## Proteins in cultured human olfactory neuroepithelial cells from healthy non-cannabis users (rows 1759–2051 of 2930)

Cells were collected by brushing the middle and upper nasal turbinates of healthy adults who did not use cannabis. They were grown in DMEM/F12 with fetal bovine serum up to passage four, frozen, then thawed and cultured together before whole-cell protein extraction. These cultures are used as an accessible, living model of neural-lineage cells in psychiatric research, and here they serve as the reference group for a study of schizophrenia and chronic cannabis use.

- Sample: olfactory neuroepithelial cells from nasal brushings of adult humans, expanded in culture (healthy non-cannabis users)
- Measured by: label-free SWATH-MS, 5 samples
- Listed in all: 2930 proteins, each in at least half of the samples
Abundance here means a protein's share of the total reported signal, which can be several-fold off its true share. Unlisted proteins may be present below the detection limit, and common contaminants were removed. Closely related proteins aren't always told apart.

1759. ARHGEF1 (Rho guanine nucleotide exchange factor 1) [M0QZR4] [86 ppm]
1760. PRKAA1 (5'-AMP-activated protein kinase catalytic subunit alpha-1) [Q13131] [86 ppm]
1761. MRPL37 (Large ribosomal subunit protein mL37) [Q9BZE1] [86 ppm]
1762. PABPN1 (Polyadenylate-binding protein 2) [Q86U42] [86 ppm]
1763. ADISSP (Adipose-secreted signaling protein) [Q9GZN8] [86 ppm]
1764. MRPL4 (Large ribosomal subunit protein uL4m) [Q9BYD3] [86 ppm]
1765. NEK9 (Serine/threonine-protein kinase Nek9) [Q8TD19] [86 ppm]
1766. PPIC (Peptidyl-prolyl cis-trans isomerase C) [P45877] [86 ppm]
1767. DNAJC8 (DnaJ homolog subfamily C member 8) [O75937] [86 ppm]
1768. PRPSAP1 (Phosphoribosyl pyrophosphate synthase-associated protein 1) [Q14558] [85 ppm]
1769. PDE12 (2',5'-phosphodiesterase 12) [Q6L8Q7] [85 ppm]
1770. SLC25A13 (Electrogenic aspartate/glutamate antiporter SLC25A13, mitochondrial) [Q9UJS0] [85 ppm]
1771. FAHD1 (Oxaloacetate tautomerase FAHD1, mitochondrial) [Q6P587] [85 ppm]
1772. DNPH1 (5-hydroxymethyl-dUMP N-hydrolase) [O43598] [85 ppm]
1773. MAVS (Mitochondrial antiviral-signaling protein) [Q7Z434] [85 ppm]
1774. WBP11 (WW domain-binding protein 11) [Q9Y2W2] [84 ppm]
1775. NEMF (Ribosome quality control complex subunit NEMF) [O60524] [84 ppm]
1776. TGFBI (Transforming growth factor-beta-induced protein ig-h3) [Q15582] [84 ppm]
1777. IGF2R (Cation-independent mannose-6-phosphate receptor) [P11717] [84 ppm]
1778. LSM6 (U6 snRNA-associated Sm-like protein LSm6) [P62312] [84 ppm]
1779. ROCK2 (Rho-associated protein kinase 2) [O75116] [84 ppm]
1780. RALA (Ras-related protein Ral-A) [P11233] [84 ppm]
1781. NENF (Neudesin) [Q9UMX5] [84 ppm]
1782. DOCK7 (Dedicator of cytokinesis protein 7) [Q96N67] [84 ppm]
1783. HSBP1 (Heat shock factor-binding protein 1) [O75506] [84 ppm]
1784. FYCO1 (FYVE and coiled-coil domain-containing protein 1) [Q9BQS8] [84 ppm]
1785. DNAJC7 (DnaJ homolog subfamily C member 7) [Q99615] [83 ppm]
1786. NUP205 (Nuclear pore complex protein Nup205) [Q92621] [83 ppm]
1787. LAMTOR5 (Ragulator complex protein LAMTOR5) [E9PLX3] [83 ppm]
1788. HSPBP1 (Hsp70-binding protein 1) [Q9NZL4] [83 ppm]
1789. HDAC2 (Histone deacetylase 2) [Q92769] [83 ppm]
1790. TAP1 (Antigen peptide transporter 1) [A0A140T9T7] [83 ppm]
1791. PYGL (Glycogen phosphorylase, liver form) [P06737] [82 ppm]
1792. NUP50 (Nuclear pore complex protein Nup50) [Q9UKX7] [82 ppm]
1793. VCAN (Versican core protein) [P13611] [82 ppm]
1794. DIABLO (Diablo IAP-binding mitochondrial protein) [Q9NR28] [82 ppm]
1795. MAPK14 (Mitogen-activated protein kinase 14) [Q16539] [82 ppm]
1796. ABHD12 (Lysophosphatidylserine lipase ABHD12) [Q8N2K0] [82 ppm]
1797. WDR44 (WD repeat-containing protein 44) [Q5JSH3] [82 ppm]
1798. PIGO (GPI ethanolamine phosphate transferase 3, catalytic subunit) [Q8TEQ8] [82 ppm]
1799. ATP6V1F (V-type proton ATPase subunit F) [Q16864] [81 ppm]
1800. MRPL22 (39S ribosomal protein L22, mitochondrial) [J3KQY1] [81 ppm]
1801. CD2AP (CD2-associated protein) [Q9Y5K6] [81 ppm]
1802. RASA1 (Ras GTPase-activating protein 1) [E9PGC0] [81 ppm]
1803. MPDU1 (Mannose-P-dolichol utilization defect 1 protein) [J3QS48] [81 ppm]
1804. PAK1IP1 (p21-activated protein kinase-interacting protein 1) [Q9NWT1] [81 ppm]
1805. CD109 (CD109 antigen) [Q6YHK3] [81 ppm]
1806. DAP3 (Small ribosomal subunit protein mS29) [P51398] [81 ppm]
1807. ACTR1B (Beta-centractin) [P42025] [81 ppm]
1808. FRMD6 (FERM domain-containing protein 6) [Q96NE9] [81 ppm]
1809. KPNA3 (Importin subunit alpha-4) [O00505] [81 ppm]
1810. COPG2 (Coatomer subunit gamma-2) [Q9UBF2] [81 ppm]
1811. SKIC2 (Superkiller complex protein 2) [Q15477] [81 ppm]
1812. MFGE8 (Lactadherin) [Q08431] [81 ppm]
1813. DHRS4 (Dehydrogenase/reductase SDR family member 4) [Q9BTZ2] [81 ppm]
1814. GRSF1 (G-rich sequence factor 1) [Q12849] [81 ppm]
1815. AFAP1 (Actin filament-associated protein 1) [Q8N556] [80 ppm]
1816. NHLRC2 (NHL repeat-containing protein 2) [Q8NBF2] [80 ppm]
1817. PTRH2 (Peptidyl-tRNA hydrolase 2, mitochondrial) [J3KQ48] [80 ppm]
1818. PSMB8 (Proteasome subunit beta type) [X5D2R7] [80 ppm]
1819. UFC1 (Ubiquitin-fold modifier-conjugating enzyme 1) [Q9Y3C8] [80 ppm]
1820. PI4K2A (Phosphatidylinositol 4-kinase type 2-alpha) [Q9BTU6] [80 ppm]
1821. WASF2 (Actin-binding protein WASF2) [Q9Y6W5] [80 ppm]
1822. ERLIN1 (Erlin-1) [O75477] [80 ppm]
1823. SNAP29 (Synaptosomal-associated protein 29) [O95721] [80 ppm]
1824. NDUFA13 (NADH dehydrogenase [ubiquinone] 1 alpha subcomplex subunit 13) [Q9P0J0] [80 ppm]
1825. CTNNBL1 (Beta-catenin-like protein 1) [A0A087WUB9] [80 ppm]
1826. PSMB9 (Proteasome subunit beta type-9) [P28065] [80 ppm]
1827. ACP2 (Lysosomal acid phosphatase) [P11117] [80 ppm]
1828. ATP5MK (ATP synthase F(0) complex subunit k, mitochondrial) [Q96IX5] [80 ppm]
1829. CUL2 (Cullin-2) [A0A0A0MTN0] [80 ppm]
1830. WASH2P (WAS protein family homolog 2) [Q6VEQ5] [80 ppm]
1831. MAK16 (Protein MAK16 homolog) [Q9BXY0] [79 ppm]
1832. DNAJC9 (DnaJ homolog subfamily C member 9) [Q8WXX5] [79 ppm]
1833. SERINC1 (Serine incorporator 1) [Q9NRX5] [79 ppm]
1834. SMC4 (Structural maintenance of chromosomes protein 4) [Q9NTJ3] [79 ppm]
1835. RBFOX2 (RNA binding protein fox-1 homolog) [B0QYV1] [79 ppm]
1836. MMS19 (MMS19 nucleotide excision repair protein homolog) [Q96T76] [79 ppm]
1837. SDF4 (45 kDa calcium-binding protein) [Q9BRK5] [79 ppm]
1838. FIS1 (Mitochondrial fission 1 protein) [Q9Y3D6] [78 ppm]
1839. IDH3B (Isocitrate dehydrogenase) [A0A087WZN1] [78 ppm]
1840. DKC1 (H/ACA ribonucleoprotein complex subunit DKC1) [O60832] [78 ppm]
1841. EIF2B4 (Translation initiation factor eIF-2B subunit delta) [E7ERK9] [78 ppm]
1842. COASY (Bifunctional coenzyme A synthase) [Q13057] [78 ppm]
1843. DTD1 (D-aminoacyl-tRNA deacylase 1) [Q8TEA8] [78 ppm]
1844. INTS3 (Integrator complex subunit 3) [Q68E01] [77 ppm]
1845. MAGT1 (Magnesium transporter protein 1) [A0A087WU53] [77 ppm]
1846. MTA2 (Metastasis-associated protein MTA2) [O94776] [77 ppm]
1847. RAB9A (Ras-related protein Rab-9A) [P51151] [77 ppm]
1848. TNPO3 (Transportin-3) [Q9Y5L0] [77 ppm]
1849. PPCS (Phosphopantothenate--cysteine ligase) [Q9HAB8] [77 ppm]
1850. POLR2E (DNA-directed RNA polymerases I, II, and III subunit RPABC1) [P19388] [77 ppm]
1851. ITGA1 (Integrin alpha-1) [P56199] [77 ppm]
1852. LSM7 (U6 snRNA-associated Sm-like protein LSm7) [Q9UK45] [77 ppm]
1853. BDH2 (Dehydrogenase/reductase SDR family member 6) [Q9BUT1] [77 ppm]
1854. POLDIP3 (Polymerase delta-interacting protein 3) [Q9BY77] [77 ppm]
1855. FARP1 (FERM, ARHGEF and pleckstrin domain-containing protein 1) [C9JME2] [77 ppm]
1856. C11orf98 (Uncharacterized protein C11orf98) [E9PRG8] [76 ppm]
1857. IK (Protein Red) [Q13123] [76 ppm]
1858. CMBL (Carboxymethylenebutenolidase homolog) [Q96DG6] [76 ppm]
1859. SCRIB (Protein scribble homolog) [A0A0G2JNZ2] [76 ppm]
1860. RAP1B (Ras-related protein Rap-1b) [P61224] [76 ppm]
1861. HERC4 (Probable E3 ubiquitin-protein ligase HERC4) [Q5GLZ8] [76 ppm]
1862. VASN (Vasorin) [Q6EMK4] [75 ppm]
1863. NUMB (Protein numb homolog) [P49757] [75 ppm]
1864. AARS2 (Alanine--tRNA ligase, mitochondrial) [Q5JTZ9] [75 ppm]
1865. ARIH1 (E3 ubiquitin-protein ligase ARIH1) [Q9Y4X5] [75 ppm]
1866. DERL1 (Derlin-1) [Q9BUN8] [75 ppm]
1867. WFS1 (Wolframin) [O76024] [75 ppm]
1868. KPNA1 (Importin subunit alpha-5) [P52294] [75 ppm]
1869. PURB (Transcriptional regulator protein Pur-beta) [Q96QR8] [75 ppm]
1870. GGCT (Gamma-glutamylcyclotransferase) [O75223] [75 ppm]
1871. SKIC8 (Superkiller complex protein 8) [Q9GZS3] [74 ppm]
1872. CHTOP (Chromatin target of PRMT1 protein) [Q9Y3Y2] [74 ppm]
1873. FKBP8 (Peptidyl-prolyl cis-trans isomerase FKBP8) [Q14318] [74 ppm]
1874. DDX47 (Probable ATP-dependent RNA helicase DDX47) [Q9H0S4] [74 ppm]
1875. PMPCB (Mitochondrial-processing peptidase subunit beta) [O75439] [74 ppm]
1876. NDUFS7 (NADH dehydrogenase [ubiquinone] iron-sulfur protein 7, mitochondrial) [O75251] [74 ppm]
1877. EFL1 (Elongation factor-like GTPase 1) [Q7Z2Z2] [74 ppm]
1878. VPS29 (Vacuolar protein sorting-associated protein 29) [Q9UBQ0] [74 ppm]
1879. SPCS2 (Signal peptidase complex subunit 2) [A0A087WUC6] [74 ppm]
1880. UBE3C (Ubiquitin-protein ligase E3C) [Q15386] [73 ppm]
1881. SDF2L1 (Stromal cell-derived factor 2-like protein 1) [Q9HCN8] [73 ppm]
1882. CYB5R1 (NADH-cytochrome b5 reductase 1) [Q9UHQ9] [73 ppm]
1883. UHRF1 (E3 ubiquitin-protein ligase UHRF1) [Q96T88] [73 ppm]
1884. NOC3L (Nucleolar complex protein 3 homolog) [Q8WTT2] [73 ppm]
1885. FKBP15 (Peptidylprolyl isomerase) [A0A0A0MT60] [73 ppm]
1886. LEMD2 (LEM domain-containing protein 2) [Q8NC56] [73 ppm]
1887. BPNT1 (3'(2'),5'-bisphosphate nucleotidase 1) [O95861] [73 ppm]
1888. CMTR1 (Cap-specific mRNA (nucleoside-2'-O-)-methyltransferase 1) [Q8N1G2] [73 ppm]
1889. PRPF6 (Pre-mRNA-processing factor 6) [O94906] [72 ppm]
1890. PLAA (Phospholipase A-2-activating protein) [Q9Y263] [72 ppm]
1891. A0A087WV05 (c-Myc-binding protein) [72 ppm]
1892. YKT6 (Synaptobrevin homolog YKT6) [O15498] [71 ppm]
1893. BROX (BRO1 domain-containing protein BROX) [Q5VW32] [71 ppm]
1894. NT5C2 (Cytosolic purine 5'-nucleotidase) [P49902] [71 ppm]
1895. ATP13A1 (Endoplasmic reticulum transmembrane helix translocase) [Q9HD20] [71 ppm]
1896. PYM1 (Partner of Y14 and mago) [Q9BRP8] [71 ppm]
1897. RANBP2 (E3 SUMO-protein ligase RanBP2) [P49792] [71 ppm]
1898. DDAH1 (N(G),N(G)-dimethylarginine dimethylaminohydrolase 1) [O94760] [71 ppm]
1899. USP9X (Ubiquitin carboxyl-terminal hydrolase 9X) [Q93008] [71 ppm]
1900. DOHH (Deoxyhypusine hydroxylase) [Q9BU89] [71 ppm]
1901. PIGS (GPI-anchor transamidase component PIGS) [Q96S52] [71 ppm]
1902. PNPT1 (Polyribonucleotide nucleotidyltransferase 1, mitochondrial) [Q8TCS8] [71 ppm]
1903. CARHSP1 (Calcium-regulated heat-stable protein 1) [Q9Y2V2] [71 ppm]
1904. ATP6V1C1 (V-type proton ATPase subunit C 1) [P21283] [71 ppm]
1905. YIPF3 (Protein YIPF3) [E7EQR8] [70 ppm]
1906. RRAGC (Ras-related GTP-binding protein C) [Q9HB90] [70 ppm]
1907. GFUS (GDP-L-fucose synthase) [Q13630] [70 ppm]
1908. DDAH2 (Putative hydrolase DDAH2) [O95865] [70 ppm]
1909. EDC4 (Enhancer of mRNA-decapping protein 4) [Q6P2E9] [70 ppm]
1910. DRAP1 (Dr1-associated corepressor) [C9JCC6] [70 ppm]
1911. DHX29 (ATP-dependent RNA helicase DHX29) [Q7Z478] [70 ppm]
1912. RUFY1 (RUN and FYVE domain-containing protein 1) [Q96T51] [70 ppm]
1913. BST1 (ADP-ribosyl cyclase/cyclic ADP-ribose hydrolase 2) [A6NC48] [70 ppm]
1914. ARSA (Arylsulfatase A) [A0A0C4DFZ2] [70 ppm]
1915. SLC12A4 (Solute carrier family 12 member 4) [Q9UP95] [70 ppm]
1916. VAC14 (Protein VAC14 homolog) [Q08AM6] [70 ppm]
1917. ALG5 (Dolichyl-phosphate beta-glucosyltransferase) [Q9Y673] [69 ppm]
1918. ALPP (Alkaline phosphatase, placental type) [P05187] [69 ppm]
1919. APPL1 (DCC-interacting protein 13-alpha) [Q9UKG1] [69 ppm]
1920. NIF3L1 (NIF3-like protein 1) [Q9GZT8] [69 ppm]
1921. MGAT1 (Alpha-1,3-mannosyl-glycoprotein 2-beta-N-acetylglucosaminyltransferase) [P26572] [69 ppm]
1922. LUC7L3 (Cisplatin resistance-associated overexpressed protein, isoform CRA_b) [J3KPP4] [69 ppm]
1923. RAB5A (Ras-related protein Rab-5A) [P20339] [69 ppm]
1924. PPP4R3A (Serine/threonine-protein phosphatase 4 regulatory subunit 3A) [Q6IN85] [69 ppm]
1925. NUDCD3 (NudC domain-containing protein 3) [Q8IVD9] [69 ppm]
1926. HPCAL1 (Hippocalcin-like protein 1) [P37235] [69 ppm]
1927. MT-ND5 (NADH-ubiquinone oxidoreductase chain 5) [P03915] [69 ppm]
1928. LYPLA2 (Acyl-protein thioesterase 2) [O95372] [69 ppm]
1929. LRRFIP1 (Leucine-rich repeat flightless-interacting protein 1) [Q32MZ4] [69 ppm]
1930. NOTCH2 (Neurogenic locus notch homolog protein 2) [Q04721] [69 ppm]
1931. GSTT2B (Em:AP000351.3 protein) [Q6ICJ4] [68 ppm]
1932. DLG1 (Disks large homolog 1) [A0A0C4DFT3] [68 ppm]
1933. SAMHD1 (Deoxynucleoside triphosphate triphosphohydrolase SAMHD1) [Q9Y3Z3] [68 ppm]
1934. NUFIP2 (FMR1-interacting protein NUFIP2) [Q7Z417] [68 ppm]
1935. RND3 (Rho-related GTP-binding protein RhoE) [P61587] [68 ppm]
1936. MRPL13 (Large ribosomal subunit protein uL13m) [Q9BYD1] [67 ppm]
1937. PRPF4 (U4/U6 small nuclear ribonucleoprotein Prp4) [O43172] [67 ppm]
1938. NAGLU (Alpha-N-acetylglucosaminidase) [P54802] [67 ppm]
1939. MPRIP (Myosin phosphatase Rho-interacting protein) [Q6WCQ1] [67 ppm]
1940. ADA (Adenosine deaminase) [P00813] [67 ppm]
1941. MRPL24 (Large ribosomal subunit protein uL24m) [Q96A35] [67 ppm]
1942. RBM28 (RNA-binding protein 28) [Q9NW13] [67 ppm]
1943. RRP1 (Ribosomal RNA processing protein 1 homolog A) [P56182] [67 ppm]
1944. MRPL49 (Large ribosomal subunit protein mL49) [Q13405] [67 ppm]
1945. PELP1 (Proline-, glutamic acid- and leucine-rich protein 1) [C9JFV4] [67 ppm]
1946. TOMM34 (Mitochondrial import receptor subunit TOM34) [Q15785] [67 ppm]
1947. UACA (Uveal autoantigen with coiled-coil domains and ankyrin repeats) [H0YNH8] [67 ppm]
1948. CDIPT (CDP-diacylglycerol--inositol 3-phosphatidyltransferase) [B3KY94] [66 ppm]
1949. RAB11FIP5 (Rab11 family-interacting protein 5) [A0A1B0GTL5] [66 ppm]
1950. MICAL2 ([F-actin]-monooxygenase MICAL2) [O94851] [66 ppm]
1951. PPP1R13L (RelA-associated inhibitor) [Q8WUF5] [66 ppm]
1952. NAA50 (N-alpha-acetyltransferase 50) [E7EQ69] [66 ppm]
1953. NAT10 (RNA cytidine acetyltransferase) [Q9H0A0] [66 ppm]
1954. MRE11 (Double-strand break repair protein MRE11) [P49959] [66 ppm]
1955. EXOC6B (Exocyst complex component) [A0A0U1RRB6] [66 ppm]
1956. LZIC (Protein LZIC) [Q8WZA0] [66 ppm]
1957. PPP3CA (Protein phosphatase 3 catalytic subunit alpha) [Q08209] [65 ppm]
1958. VAMP3 (Vesicle-associated membrane protein 3) [Q15836] [65 ppm]
1959. BCAR1 (Breast cancer anti-estrogen resistance protein 1) [A0A2R8YFS8] [65 ppm]
1960. TMPO (Lamina-associated polypeptide 2, isoform alpha) [P42166] [65 ppm]
1961. LACTB (Serine beta-lactamase-like protein LACTB, mitochondrial) [P83111] [65 ppm]
1962. NCSTN (Nicastrin) [Q92542] [65 ppm]
1963. FHOD1 (FH1/FH2 domain-containing protein 1) [Q9Y613] [65 ppm]
1964. TFAM (Transcription factor A, mitochondrial) [Q00059] [65 ppm]
1965. STX4 (Syntaxin-4) [Q12846] [65 ppm]
1966. DHCR24 (Delta(24)-sterol reductase) [Q15392] [65 ppm]
1967. RBM19 (Probable RNA-binding protein 19) [Q9Y4C8] [65 ppm]
1968. CHD4 (Chromodomain-helicase-DNA-binding protein 4) [A0A0C4DGG9] [64 ppm]
1969. MAPK3 (Mitogen-activated protein kinase 3) [P27361] [64 ppm]
1970. TOR4A (Torsin-4A) [Q9NXH8] [64 ppm]
1971. MAGOHB (Protein mago nashi homolog 2) [Q96A72] [64 ppm]
1972. DYNLL1 (Dynein light chain 1, cytoplasmic) [P63167] [64 ppm]
1973. MRPS10 (Small ribosomal subunit protein uS10m) [P82664] [64 ppm]
1974. FAS (Tumor necrosis factor receptor superfamily member 6) [P25445] [64 ppm]
1975. MRPL21 (Large ribosomal subunit protein bL21m) [Q7Z2W9] [64 ppm]
1976. DDX50 (ATP-dependent RNA helicase DDX50) [Q9BQ39] [64 ppm]
1977. MXRA8 (Matrix remodeling-associated protein 8) [Q9BRK3] [64 ppm]
1978. HDGFL2 (Hepatoma-derived growth factor-related protein 2) [Q7Z4V5] [64 ppm]
1979. MRPL1 (Large ribosomal subunit protein uL1m) [Q9BYD6] [64 ppm]
1980. PPT1 (Palmitoyl-protein thioesterase 1) [A0A2C9F2P4] [64 ppm]
1981. SRP19 (Signal recognition particle 19 kDa protein) [P09132] [64 ppm]
1982. VPS36 (Vacuolar protein-sorting-associated protein 36) [Q86VN1] [64 ppm]
1983. RTCA (RNA 3'-terminal phosphate cyclase) [O00442] [63 ppm]
1984. SLK (STE20-like serine/threonine-protein kinase) [Q9H2G2] [63 ppm]
1985. RELA (RELA protein) [Q2TAM5] [63 ppm]
1986. TBC1D17 (TBC1 domain family member 17) [Q9HA65] [63 ppm]
1987. CDC42EP1 (Cdc42 effector protein 1) [Q00587] [63 ppm]
1988. FTSJ3 (pre-rRNA 2'-O-ribose RNA methyltransferase FTSJ3) [Q8IY81] [63 ppm]
1989. NRBP1 (Nuclear receptor-binding protein) [F8W6G1] [63 ppm]
1990. PDHX (Pyruvate dehydrogenase protein X component, mitochondrial) [O00330] [63 ppm]
1991. ADPRS (ADP-ribosylhydrolase ARH3) [Q9NX46] [63 ppm]
1992. SRR (Serine racemase) [Q9GZT4] [63 ppm]
1993. PLPP3 (Phospholipid phosphatase 3) [O14495] [63 ppm]
1994. CIAPIN1 (Anamorsin) [Q6FI81] [63 ppm]
1995. MNAT1 (CDK-activating kinase assembly factor MAT1) [P51948] [63 ppm]
1996. NSUN5 (28S rRNA (cytosine-C(5))-methyltransferase) [Q96P11] [63 ppm]
1997. RTF1 (RNA polymerase-associated protein RTF1 homolog) [Q92541] [63 ppm]
1998. TOP2B (DNA topoisomerase 2-beta) [Q02880] [63 ppm]
1999. LCP1 (Plastin-2) [P13796] [63 ppm]
2000. NDUFB9 (NADH dehydrogenase [ubiquinone] 1 beta subcomplex subunit 9) [Q9Y6M9] [63 ppm]
2001. TRIP12 (E3 ubiquitin-protein ligase TRIP12) [Q14669] [63 ppm]
2002. IGF2BP3 (Insulin-like growth factor 2 mRNA-binding protein 3) [O00425] [63 ppm]
2003. MRPS31 (Small ribosomal subunit protein mS31) [Q92665] [62 ppm]
2004. PTGS1 (Prostaglandin G/H synthase 1) [P23219] [62 ppm]
2005. CRYBG1 (Beta/gamma crystallin domain-containing protein 1) [Q9Y4K1] [62 ppm]
2006. UBE4A (Ubiquitin conjugation factor E4 A) [Q14139] [62 ppm]
2007. HSPB6 (Heat shock protein beta-6) [O14558] [62 ppm]
2008. PVR (Poliovirus receptor, isoform CRA_c) [A0A0C4DG49] [62 ppm]
2009. TRMT10C (tRNA methyltransferase 10 homolog C) [Q7L0Y3] [62 ppm]
2010. TRIM16 (Tripartite motif-containing protein 16) [O95361] [62 ppm]
2011. GPC1 (Glypican-1) [P35052] [62 ppm]
2012. NDUFB8 (NADH dehydrogenase [ubiquinone] 1 beta subcomplex subunit 8, mitochondrial) [O95169] [62 ppm]
2013. OCIAD1 (OCIA domain-containing protein 1) [Q9NX40] [62 ppm]
2014. RRM1 (Ribonucleoside-diphosphate reductase large subunit) [P23921] [61 ppm]
2015. RPIA (Ribose-5-phosphate isomerase) [P49247] [61 ppm]
2016. MAN2A1 (Alpha-mannosidase 2) [Q16706] [61 ppm]
2017. CPD (Carboxypeptidase D) [O75976] [61 ppm]
2018. TRIP10 (Cdc42-interacting protein 4) [Q15642] [61 ppm]
2019. ARFGAP2 (ADP-ribosylation factor GTPase-activating protein 2) [Q8N6H7] [61 ppm]
2020. NXF1 (Nuclear RNA export factor 1) [Q9UBU9] [61 ppm]
2021. TOR1AIP2 (Torsin-1A-interacting protein 2) [Q8NFQ8] [61 ppm]
2022. PDE4DIP (Myomegalin) [A0A087WX83] [61 ppm]
2023. MCU (Calcium uniporter protein, mitochondrial) [Q8NE86] [60 ppm]
2024. NIPSNAP2 (Protein NipSnap homolog 2) [O75323] [60 ppm]
2025. RRP12 (RRP12-like protein) [Q5JTH9] [60 ppm]
2026. DBT (Lipoamide acyltransferase component of branched-chain alpha-keto acid dehydrogenase complex, mitochondrial) [P11182] [60 ppm]
2027. UBL5 (Ubiquitin-like protein 5) [Q9BZL1] [60 ppm]
2028. MSH2 (DNA mismatch repair protein Msh2) [P43246] [60 ppm]
2029. EXOC7 (Exocyst complex component 7) [Q9UPT5] [60 ppm]
2030. APP (Amyloid-beta A4 protein) [E9PG40] [60 ppm]
2031. RALB (Ras-related protein Ral-B) [P11234] [60 ppm]
2032. TTC1 (Tetratricopeptide repeat protein 1) [Q99614] [60 ppm]
2033. TMTC3 (Protein O-mannosyl-transferase TMTC3) [Q6ZXV5] [60 ppm]
2034. GOLT1B (Vesicle transport protein GOT1B) [Q9Y3E0] [59 ppm]
2035. EPS15L1 (Epidermal growth factor receptor substrate 15-like 1) [Q9UBC2] [59 ppm]
2036. TBCD (Tubulin-specific chaperone D) [J3KR97] [59 ppm]
2037. ATXN10 (Ataxin-10) [Q9UBB4] [59 ppm]
2038. USP8 (Ubiquitin carboxyl-terminal hydrolase 8) [P40818] [59 ppm]
2039. SCPEP1 (Retinoid-inducible serine carboxypeptidase) [Q9HB40] [59 ppm]
2040. CBS (Cystathionine beta-synthase) [P35520] [59 ppm]
2041. SLC25A4 (ADP/ATP translocase 1) [P12235] [59 ppm]
2042. PYCR3 (Pyrroline-5-carboxylate reductase) [A0A0A0MQS1] [59 ppm]
2043. RPL11 (60S ribosomal protein L11) [Q5VVC8] [59 ppm]
2044. AP1S1 (AP-1 complex subunit sigma-1A) [A0A2R8YGH5] [59 ppm]
2045. MTMR6 (Phosphatidylinositol-3,5-bisphosphate 3-phosphatase MTMR6) [Q9Y217] [59 ppm]
2046. DNMT1 (DNA (cytosine-5)-methyltransferase 1) [P26358] [59 ppm]
2047. SORBS3 (Vinexin) [O60504] [58 ppm]
2048. EXOSC6 (Exosome complex component MTR3) [Q5RKV6] [58 ppm]
2049. EMG1 (Ribosomal RNA small subunit methyltransferase NEP1) [Q92979] [58 ppm]
2050. NUP37 (Nucleoporin Nup37) [Q8NFH4] [58 ppm]
2051. NBAS (NBAS subunit of NRZ tethering complex) [A2RRP1] [58 ppm]